# MTG10.17 – ATP-dependent Clp protease ATP-binding subunit in Arabidopsis thaliana

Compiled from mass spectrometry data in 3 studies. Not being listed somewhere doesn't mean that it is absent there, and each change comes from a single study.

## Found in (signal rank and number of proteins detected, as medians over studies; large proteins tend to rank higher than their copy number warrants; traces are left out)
• whole plant: #3600 of 10000 (1 study)
• seed: #3900 of 7800 (1 study)

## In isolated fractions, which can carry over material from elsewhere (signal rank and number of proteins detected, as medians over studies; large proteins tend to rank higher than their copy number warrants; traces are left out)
• leaf, thylakoid membranes: #490 of 2000 (1 study)